Title: NCU09789 (Adenylosuccinate synthetase), Neurospora crassa

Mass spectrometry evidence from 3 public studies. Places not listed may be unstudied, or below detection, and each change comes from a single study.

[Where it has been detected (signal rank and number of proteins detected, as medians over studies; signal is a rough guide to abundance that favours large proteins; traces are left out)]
cultured cells | no. 330 of 3200 (2 studies, 300 to 350)
mycelium | no. 430 of 3600 (1 study)
conidia | no. 680 of 3600 (1 study)